**Oryza sativa CSN5 COP9 signalosome complex subunit 5**

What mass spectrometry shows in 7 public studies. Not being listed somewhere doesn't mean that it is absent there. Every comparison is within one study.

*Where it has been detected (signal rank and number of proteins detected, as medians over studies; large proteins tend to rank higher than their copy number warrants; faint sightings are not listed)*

- seedling [no. 1200 of 4200 (1 study)]
- shoot (Oryza sativa with Rhizoctonia solani) [no. 1300 of 4300 (1 study)]
- shoot [no. 1300 of 4300 (1 study)]
- seed [no. 1900 of 6000 (1 study)]
- cultured cells [no. 1300 of 1900 (1 study)]
- leaf [no. 3500 of 7700 (4 studies, 2600 to 5000)]